## Gallus gallus A0A8V0X997 Hemopexin

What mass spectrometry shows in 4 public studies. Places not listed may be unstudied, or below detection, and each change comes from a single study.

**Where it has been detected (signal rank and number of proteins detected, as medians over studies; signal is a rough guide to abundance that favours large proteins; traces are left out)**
• blood plasma: no. 20 of 660 (1 study)
• breast muscle: no. 34 of 400 (1 study)
• blood serum: no. 15 of 29 (1 study)
• liver: no. 590 of 5300 (1 study)